# WDHD1, WD repeat and HMG-box DNA binding protein 1 in Bos taurus [E1B7F5]

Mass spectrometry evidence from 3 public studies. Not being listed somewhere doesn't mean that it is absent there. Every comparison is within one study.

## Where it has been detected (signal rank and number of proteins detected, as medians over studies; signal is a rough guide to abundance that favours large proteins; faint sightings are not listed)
  testis [no. 1100 of 4400 (1 study)]
  myoblasts [no. 1800 of 4800 (1 study)]
  MDBK cells [no. 2100 of 3100 (1 study)]
  MDBK cells (Bos taurus with Caprine alphaherpesvirus 1) [no. 2100 of 3100 (1 study)]